Palmitic acid versus vehicle in human HCT15 colon cancer cells

HCT15 colorectal cancer cells were treated for 24 h with 0.2 mM palmitic acid bound to fatty-acid-free albumin, or with albumin alone. Palmitic acid is a saturated fatty acid, and in excess it can cause lipotoxic stress, including endoplasmic reticulum stress. The study reports that this line is sensitive to it. Whole-cell lysates were compared.

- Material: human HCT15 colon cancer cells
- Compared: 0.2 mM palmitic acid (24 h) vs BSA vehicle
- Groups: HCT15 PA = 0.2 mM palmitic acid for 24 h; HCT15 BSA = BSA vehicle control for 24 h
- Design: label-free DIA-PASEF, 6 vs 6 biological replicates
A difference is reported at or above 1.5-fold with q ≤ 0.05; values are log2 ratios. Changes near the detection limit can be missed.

Of 5392 proteins compared, 7 were higher and 3 lower in “HCT15 PA” than in “HCT15 BSA”.

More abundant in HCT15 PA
Gene,Protein,Log2 fold change
FAR1,Fatty acyl-CoA reductase 1,+1.5
SESN2,Sestrin-2,+1.1
SQSTM1,Sequestosome-1,+0.9
PCK2,"Phosphoenolpyruvate carboxykinase [GTP], mitochondrial",+0.8
PNPLA2,Patatin-like phospholipase domain-containing protein 2,+0.7
COPRS,Coordinator of PRMT5 and differentiation stimulator,+0.7
ASNS,Asparagine synthetase [glutamine-hydrolyzing],+0.6

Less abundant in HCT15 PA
Gene,Description,Log2 fold change
BET1L,BET1-like protein,-0.7
LTV1,Protein LTV1 homolog,-0.6
GPC1,Glypican-1,-0.6

Several proteins that rise are targets of the integrated stress response, including sestrin-2, asparagine synthetase and mitochondrial PEPCK (PCK2). The autophagy adaptor SQSTM1/p62 also increases, as do two lipid-handling enzymes: the triglyceride lipase PNPLA2 (ATGL) and FAR1, which supplies fatty alcohols for ether lipid synthesis.